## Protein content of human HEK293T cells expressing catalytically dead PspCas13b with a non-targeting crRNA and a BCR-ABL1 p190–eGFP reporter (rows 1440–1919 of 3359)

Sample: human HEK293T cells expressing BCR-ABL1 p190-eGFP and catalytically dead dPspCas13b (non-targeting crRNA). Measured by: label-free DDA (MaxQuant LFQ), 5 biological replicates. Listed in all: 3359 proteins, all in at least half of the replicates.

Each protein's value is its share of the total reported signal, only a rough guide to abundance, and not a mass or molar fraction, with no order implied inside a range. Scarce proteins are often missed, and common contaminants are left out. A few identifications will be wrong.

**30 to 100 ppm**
AAGAB [Q6PD74]; AAMP [Q13685]; ABL1 [P00519]; ABT1 [Q9ULW3]; ACAD9 [Q9H845]; ACADSB [P45954]; ACBD3 [Q9H3P7]; ACO1 [P21399]; ACSL3 [O95573]; ACTR1B [P42025]; ADI1 [Q9BV57]; ADISSP [Q9GZN8]; AGTRAP [Q6RW13]; AHCYL1 [O43865].
AIP [O00170]; ANKFY1 [Q9P2R3]; ANXA11 [P50995]; ANXA7 [P20073]; AP1G1 [O43747]; AP1M1 [Q9BXS5]; AP2A1 [O95782]; AP2M1 [Q96CW1]; AP2S1 [P53680]; AP3D1 [O14617]; AP3M1 [Q9Y2T2]; ARL1 [P40616]; ARL3 [P36405]; ARPC1B [O15143].
ARPC5L [Q9BPX5]; ASS1 [P00966]; ATG3 [Q9NT62]; ATXN2L [Q8WWM7]; AURKB [Q96GD4]; B4DLN1 (Mitochondrial dicarboxylate carrier); B4GAT1 [O43505]; BAG2 [O95816]; BAZ1B [Q9UIG0]; BCAT1 [P54687]; BCS1L [Q9Y276]; BLVRB [P30043]; BPNT1 [O95861]; BRCC3 [P46736].
BROX [Q5VW32]; C8orf33 [Q9H7E9]; CAB39 [Q9Y376]; CADM1 [Q9BY67]; CAPN1 [P07384]; CAPN2 [P17655]; CAPNS1 [P04632]; CARHSP1 [Q9Y2V2]; CARS1 [P49589]; CCAR1 [Q8IX12]; CCDC12 [Q8WUD4]; CCDC47 [Q96A33]; CCDC6 [Q16204]; CCDC86 [Q9H6F5].
CD47 [Q08722]; CDC123 [O75794]; CDK5 [Q00535]; CDKN2A [P42771]; CEBPZ [Q03701]; CEP170 [Q5SW79]; CFAP298 [P57076]; CHLSN [Q9BRJ6]; CHMP5 [Q9NZZ3]; CISD1 [Q9NZ45]; CKAP5 [Q14008]; CLPB [Q9H078]; CLPP [Q16740]; CLTB [P09497].
CLUH [O75153]; CMBL [Q96DG6]; CMSS1 [Q9BQ75]; CNDP2 [Q96KP4]; COA6 [Q5JTJ3]; COASY [Q13057]; COLGALT1 [Q8NBJ5]; COPE [O14579]; COPZ1 [P61923]; CORO7-PAM16 [A0A0A6YYL4]; CPSF2 [Q9P2I0]; CPT2 [P23786]; CPVL [Q9H3G5]; CRYZ [Q08257].
CSK [P41240]; CSNK1A1 [P48729]; CSNK1E [P49674]; CSNK2A2 [P19784]; CSTF3 [Q12996]; CTBP1 [Q13363]; CTH [P32929]; CTNNA1 [P35221]; CTNNBL1 [Q8WYA6]; CTR9 [Q6PD62]; CUL1 [Q13616]; CWC27 [Q6UX04]; CYB5R1 [Q9UHQ9]; CYFIP1 [Q7L576].
CYFIP2 [Q96F07]; CYRIB [Q9NUQ9]; DARS2 [Q6PI48]; DBI [P07108]; DCUN1D5 [Q9BTE7]; DCXR [Q7Z4W1]; DDAH1 [O94760]; DDI2 [Q5TDH0]; DDRGK1 [Q96HY6]; DDX41 [Q9UJV9]; DDX42 [Q86XP3]; DDX47 [Q9H0S4]; DDX51 [Q8N8A6]; DDX54 [Q8TDD1].
DDX56 [Q9NY93]; DEGS1 [O15121]; DHCR24 [Q15392]; DHCR7 [Q9UBM7]; DHFR [P00374]; DHX57 [Q6P158]; DIMT1 [Q9UNQ2]; DMD [P11532]; DNAAF5 [Q86Y56]; DNAJA3 [Q96EY1]; DNM1L [O00429]; DNPEP [Q9ULA0]; DNTTIP2 [Q5QJE6]; DPH5 [Q9H2P9].
DPM1 [O60762]; DPP3 [Q9NY33]; DRAP1 [Q14919]; DTD1 [Q8TEA8]; DUSP3 [P51452]; DYNC1I2 [Q13409]; DYNLRB1/DYNLRB2 [Q9NP97]; ECPAS [Q5VYK3]; EDC3 [Q96F86]; EDC4 [Q6P2E9]; EFHD2 [Q96C19]; EIF2A [Q9BY44]; EIF2AK2 [P19525]; EIF2B1 [Q14232].
EIF3J [O75822]; EIF4A2 [Q14240]; ELP1 [O95163]; EMC7 [Q9NPA0]; ESYT1 [Q9BSJ8]; EXOSC10 [Q01780]; EXOSC2 [Q13868]; EXOSC5 [Q9NQT4]; FAF1 [Q9UNN5]; FAH [P16930]; FANCD2 [Q9BXW9]; FIP1L1 [Q6UN15]; FIS1 [Q9Y3D6]; FKBP10 [Q96AY3].
FKBP2 [P26885]; FKBP5 [Q13451]; FKBP8 [Q14318]; FMR1 [Q06787]; FTO [Q9C0B1]; FXR2 [P51116]; FYCO1 [Q9BQS8]; GAA [P10253]; GABARAPL2 [P60520]; GALK1 [P51570]; GALNT2 [Q10471]; GAMT [Q14353]; GAPVD1 [Q14C86]; GCLM [P48507].
GEMIN4 [P57678]; GET3 [O43681]; GFPT1 [Q06210]; GGH [Q92820]; GIPC1 [O14908]; GLA [P06280]; GMFB [P60983]; GMPR2 [Q9P2T1]; GNAS [P63092]; GNL2 [Q13823]; GORASP2 [Q9H8Y8]; GPKOW [Q92917]; GRK2 [P25098]; GSTK1 [Q9Y2Q3].
GTF2F1 [P35269]; GTF3C1 [Q12789]; GYG1 [P46976]; H0YC42 (Tumor protein D52); HAX1 [O00165]; HEBP2 [Q9Y5Z4]; HECTD1 [Q9ULT8]; HEXB [P07686]; HIBADH [P31937]; HM13 [Q8TCT9]; HSDL2 [Q6YN16]; HSPA13 [P48723]; HSPBP1 [Q9NZL4]; HTATSF1 [O43719].
HTT [P42858]; IFT27 [Q9BW83]; IGF2BP2 [Q9Y6M1]; IMP3 [Q9NV31]; IMPA1 [P29218]; IPO9 [Q96P70]; IRAK1 [P51617]; IVD [P26440]; KDM1A [O60341]; KIF2A [O00139]; KIF5B [P33176]; KLC1 [Q07866]; KPNA1 [P52294]; KRR1 [Q13601].
KTN1 [Q86UP2]; KYAT3 [Q6YP21]; LAMP1 [P11279]; LAMTOR1 [Q6IAA8]; LARS2 [Q15031]; LIG1 [P18858]; LIN7C [Q9NUP9]; LRPAP1 [P30533]; LSM12 [Q3MHD2]; LSM14A [Q8ND56]; LYAR [Q9NX58]; MACROD1 [Q9BQ69]; MAP1LC3B/MAP1LC3B2 [Q9GZQ8]; MAP3K7 [O43318].
MAPK3 [P27361]; MAPRE2 [Q15555]; MARCKS [P29966]; MAT2B [Q9NZL9]; MCCC2 [Q9HCC0]; MCMBP [Q9BTE3]; MDC1 [Q14676]; METTL1 [Q9UBP6]; MFAP1 [P55081]; MIX23 [Q4VC31]; MLEC [Q14165]; MPC2 [O95563]; MPHOSPH10 [O00566]; MRE11 [P49959].
MRPL11 [Q9Y3B7]; MRPL15 [Q9P015]; MRPL17 [Q9NRX2]; MRPL28 [Q13084]; MRPL3 [P09001]; MRPS12 [O15235]; MRPS16 [Q9Y3D3]; MRPS23 [Q9Y3D9]; MRPS24 [Q96EL2]; MRPS27 [Q92552]; MRPS5 [P82675]; MRPS7 [Q9Y2R9]; MRPS9 [P82933]; MSH2 [P43246].
MSH3 [P20585]; MSH6 [P52701]; MTA1 [Q13330]; MYLK [Q15746]; MYO1C [O00159]; NAE1 [Q13564]; NAPA [P54920]; NCAPG [Q9BPX3]; NCBP2 [P52298]; NCKAP1 [Q9Y2A7]; NCOA5 [Q9HCD5]; NDUFA4 [O00483]; NDUFAF3 [Q9BU61]; NDUFAF4 [Q9P032].
NDUFB4 [O95168]; NDUFB9 [Q9Y6M9]; NDUFS8 [O00217]; NDUFV1 [P49821]; NDUFV2 [P19404]; NIFK [Q9BYG3]; NIPSNAP2 [O75323]; NIT2 [Q9NQR4]; NKRF [O15226]; NLN [Q9BYT8]; NMD3 [Q96D46]; NNT [Q13423]; NOL10 [Q9BSC4]; NOL11 [Q9H8H0].
NOMO2/NOMO3 [Q5JPE7]; NOP14 [P78316]; NOP16 [Q9Y3C1]; NPC2 [P61916]; NRAS/HRAS [P01111]; NT5DC1 [Q5TFE4]; NT5DC2 [Q9H857]; NTMT1 [Q9BV86]; NUDT1 [P36639]; NUDT2 [P50583]; NUP133 [Q8WUM0]; NUP210 [Q8TEM1]; NUP214 [P35658]; NUP43 [Q8NFH3].
NUP54 [Q7Z3B4]; NUP85 [Q9BW27]; NUP98 [P52948]; OCIAD1 [Q9NX40]; OGFOD1 [Q8N543]; OGFR [Q9NZT2]; ORC2 [Q13416]; OSBP [P22059]; OXSR1 [O95747]; P4HA1 [P13674]; PAIP1 [Q9H074]; PAK2 [Q13177]; PAPOLA [P51003]; PARN [O95453].
PATL1 [Q86TB9]; PDCD10 [Q9BUL8]; PDCD4 [Q53EL6]; PDE12 [Q6L8Q7]; PDS5B [Q9NTI5]; PDXK [O00764]; PELO [Q9BRX2]; PEPD [P12955]; PFDN6 [O15212]; PGM2 [Q96G03]; PGM3 [O95394]; PGP [A6NDG6]; PICALM [Q13492]; PITRM1 [Q5JRX3].
PLAA [Q9Y263]; PLEC [Q15149]; PLIN3 [O60664]; PM20D2 [Q8IYS1]; PMPCB [O75439]; PNPO [Q9NVS9]; POLDIP2 [Q9Y2S7]; POLDIP3 [Q9BY77]; POLR2B [P30876]; POLR2C [P19387]; POLR2E [P19388]; POLR3A [O14802]; POP7 [O75817]; POR [P16435].
PPAN [Q9NQ55]; PPFIA1 [Q13136]; PPID [Q08752]; PPIG [Q13427]; PPME1 [Q9Y570]; PPP1R10 [Q96QC0]; PPP1R14B [Q96C90]; PPP1R7 [Q15435]; PPP4C [P60510]; PQBP1 [O60828]; PRKAR1A [P10644]; PRMT3 [O60678]; PRP4K [Q13523]; PRPF4 [O43172].
PRPF6 [O94906]; PSAP [P07602]; PSMD9 [O00233]; PSMG3 [Q9BT73]; PTPA [Q15257]; PTPN11 [Q06124]; PUM3 [Q15397]; PYGB [P11216]; QDPR [P09417]; QKI [Q96PU8]; QTRT2 [Q9H974]; RAB21 [Q9UL25]; RAB8A [P61006]; RABL6 [Q3YEC7].
RAE1 [P78406]; RAF1 [P04049]; RANBP2 [P49792]; RAP1GDS1 [P52306]; RAVER1 [Q8IY67]; RBM10 [P98175]; RBM15 [Q96T37]; RBM26 [Q5T8P6]; RBM28 [Q9NW13]; RBM42 [Q9BTD8]; RDH11 [Q8TC12]; RECQL [P46063]; REEP5 [Q00765]; RELA [Q04206].
RER1 [O15258]; REXO2 [Q9Y3B8]; RFC4 [P35249]; RHEB [Q15382]; RIDA [P52758]; RIF1 [Q5UIP0]; RIOX2 [Q8IUF8]; RNF126 [Q9BV68]; RPE [Q96AT9]; RPP40 [O75818]; RPRD1B [Q9NQG5]; RRP15 [Q9Y3B9]; RSU1 [Q15404]; RTCA [O00442].
S100A13 [Q99584]; SAAL1 [Q96ER3]; SACM1L [Q9NTJ5]; SAFB2 [Q14151]; SAR1B [Q9Y6B6]; SART3 [Q15020]; SCAF4 [O95104]; SCAMP2 [O15127]; SCO2 [O43819]; SCRN1 [Q12765]; SCYL1 [Q96KG9]; SDF2L1 [Q9HCN8]; SEC23IP [Q9Y6Y8]; SEPHS1 [P49903].
SEPTIN9 [Q9UHD8]; SGTA [O43765]; SH3GL1 [Q99961]; SH3GLB1 [Q9Y371]; SKP1 [P63208]; SLC25A13 [Q9UJS0]; SLC29A1 [Q99808]; SLC2A1 [P11166]; SLTM [Q9NWH9]; SMARCA4 [P51532]; SNX12 [Q9UMY4]; SNX5 [Q9Y5X3]; SOAT1 [P35610]; SON [P18583].
SPCS1 [Q9Y6A9]; SPCS2 [Q15005]; SPR [P35270]; SPTLC1 [O15269]; STAG2 [Q8N3U4]; STAU1 [O95793]; STK26 [Q9P289]; STT3B [Q8TCJ2]; STX12 [Q86Y82]; SUCLA2 [Q9P2R7]; SUCLG2 [Q96I99]; SUMO3 [P55854]; SYNJ2BP [P57105]; TBC1D4 [O60343].
TCAF1 [Q9Y4C2]; TERF2IP [Q9NYB0]; THOC2 [Q8NI27]; TIGAR [Q9NQ88]; TIMM23/TIMM23B [O14925]; TM9SF2 [Q99805]; TM9SF3 [Q9HD45]; TMA16 [Q96EY4]; TMED4 [Q7Z7H5]; TMEM14C [Q9P0S9]; TMEM167A [Q8TBQ9]; TMEM205 [Q6UW68]; TOR1AIP1 [Q5JTV8]; TPP2 [P29144].
TRMT1 [Q9NXH9]; TRMT1L [Q7Z2T5]; TSR1 [Q2NL82]; TTC4 [O95801]; TUBB4A [P04350]; TWF1 [Q12792]; TXNDC12 [O95881]; UBA5 [Q9GZZ9]; UBA6 [A0AVT1]; UBE2C [O00762]; UBLCP1 [Q8WVY7]; UBR4 [Q5T4S7]; UHRF1 [Q96T88]; USO1 [O60763].
USP24 [Q9UPU5]; USP7 [Q93009]; UTP15 [Q8TED0]; UTP18 [Q9Y5J1]; UTP20 [O75691]; UTP6 [Q9NYH9]; VAMP3 [Q15836]; VPS26A [O75436]; VTA1 [Q9NP79]; WBP11 [Q9Y2W2]; WDR46 [O15213]; WDR5 [P61964]; XPNPEP1 [Q9NQW7]; XPO7 [Q9UIA9].
YARS2 [Q9Y2Z4]; YY1 [P25490]; ZC3HAV1 [Q7Z2W4]; ZNG1B/ZNG1A/ZNG1C/… [Q8IUF1].